## VLDL protein composition in Apoa5 knockout versus wild-type mice (Orbitrap Fusion Lumos analysis)

VLDL was isolated by ultracentrifugation from pooled plasma of fasted Apoa5 knockout and wild-type C57BL/6 mice and compared by label-free mass spectrometry. Apolipoprotein A-V is a low-abundance, liver-made apolipoprotein that strongly lowers plasma triglycerides; mice lacking it accumulate large, triglyceride-rich VLDL. Differences here reflect how the loss of APOA5 remodels the proteins carried on VLDL particles.

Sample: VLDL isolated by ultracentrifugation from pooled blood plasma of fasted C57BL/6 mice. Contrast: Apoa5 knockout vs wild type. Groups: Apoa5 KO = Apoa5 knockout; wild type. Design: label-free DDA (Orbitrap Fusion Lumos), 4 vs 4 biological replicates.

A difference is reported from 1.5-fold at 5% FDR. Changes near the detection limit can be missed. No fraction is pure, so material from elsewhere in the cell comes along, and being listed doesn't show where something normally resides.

Of 146 proteins tested, 5 were higher and 4 lower in “Apoa5 KO” than in “wild type”.

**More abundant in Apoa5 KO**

| Gene | Protein name | Fold change |
| --- | --- | --- |
| Ldlr | Low-density lipoprotein receptor | 5.6× |
| Apoa1 | Apolipoprotein A-I | 4.4× |
| H2-Q10 | H-2 class I histocompatibility antigen, Q10 alpha chain | 3.9× |
| Pon1 | Serum paraoxonase/arylesterase 1 | 3.3× |
| Apod | Apolipoprotein D | 2.8× |

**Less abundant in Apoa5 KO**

| Symbol | Name | Fold change |
| --- | --- | --- |
| Saa2 | Serum amyloid A-2 protein | 91× |
| Saa1 | Serum amyloid A-1 protein | 19× |
| Ccl8 | C-C motif chemokine 8 | 2.6× |

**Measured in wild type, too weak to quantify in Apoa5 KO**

| Gene | Description | Replicates detected |
| --- | --- | --- |
| Apoa5 | Apolipoprotein A-V | 4/4 |

The serum amyloid A proteins SAA1 and SAA2, acute-phase HDL-associated proteins, are much lower on knockout VLDL, while APOA1, PON1 and APOD, which are usually carried mainly on HDL, are higher. APOA5 itself is detected only in wild-type particles, confirming the genotype. Because SAA levels swing widely with inflammation, the size of that difference should be read with some caution.